# scpB (Methylmalonyl-CoA decarboxylase) in Escherichia coli

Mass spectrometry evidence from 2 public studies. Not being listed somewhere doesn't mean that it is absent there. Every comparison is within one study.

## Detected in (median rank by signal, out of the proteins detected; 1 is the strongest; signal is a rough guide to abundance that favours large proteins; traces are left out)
- biofilm [no. 1600 of 2400 (1 study)]

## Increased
- biofilms of Escherichia coli variant TMN_2 derived from strain Ec723 | TMN vs water control | 2.9x (n=4)

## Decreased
- Escherichia coli K-12 MG1655 cultures | 5x rnpA49 amplification vs rnpA49 parent, both at 30 C | 1.4x (n=2)